Title: 40N03_140 – Putative 2-3 biphosphoglycerate independant phosphoglycerate mutase, Vitis vinifera

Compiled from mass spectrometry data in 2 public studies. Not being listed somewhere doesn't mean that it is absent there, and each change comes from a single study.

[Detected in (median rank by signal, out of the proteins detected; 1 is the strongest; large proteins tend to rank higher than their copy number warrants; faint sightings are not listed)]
* berry skin (Vitis vinifera with Vitis berlandieri with Vitis riparia) — rank 15 of 1000 (1 study)
* berry skin — rank 18 of 1000 (1 study)
* leaf petiole (Vitis vinifera with Grapevine red blotch virus) — rank 40 of 4000 (1 study)
* leaf petiole — rank 52 of 3900 (1 study)
* berry skin (Vitis vinifera with Vitis labrusca) — rank 27 of 820 (1 study)
* young leaf (Vitis vinifera with Grapevine red blotch virus) — rank 220 of 2400 (1 study)
* young leaf — rank 250 of 2400 (1 study)
* leaf (Vitis vinifera with Grapevine red blotch virus) — rank 320 of 3000 (1 study)
* leaf — rank 350 of 2900 (1 study)